**Pde4b (3',5'-cyclic-AMP phosphodiesterase 4B) in Rattus norvegicus**

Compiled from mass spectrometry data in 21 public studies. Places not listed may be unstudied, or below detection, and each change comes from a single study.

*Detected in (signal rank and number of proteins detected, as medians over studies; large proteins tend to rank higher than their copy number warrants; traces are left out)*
lateral septum: #1600 of 3800 (1 study)
neurointermediate lobe of pituitary: #2400 of 7400 (2 studies, 2300 to 2400)
nucleus accumbens: #2200 of 5900 (2 studies, 1700 to 2700)
medial amygdala: #2000 of 4500 (1 study)
hippocampus: #2400 of 6800 (4 studies, 2200 to 3700)
medial prefrontal cortex: #2000 of 4500 (1 study)
heart: #2800 of 6700 (1 study)
cerebellum molecular layer: #2500 of 5100 (1 study)
spinal cord: #2800 of 6200 (3 studies, 1600 to 3000)
trigeminal ganglion: #2700 of 4800 (1 study)
brain: #3100 of 6100 (2 studies, 1600 to 4600)
frontal cortex: #3200 of 5800 (2 studies, 2400 to 3900)
cerebellar white matter: #2900 of 4900 (1 study)
cardiomyocytes: #3300 of 5500 (1 study)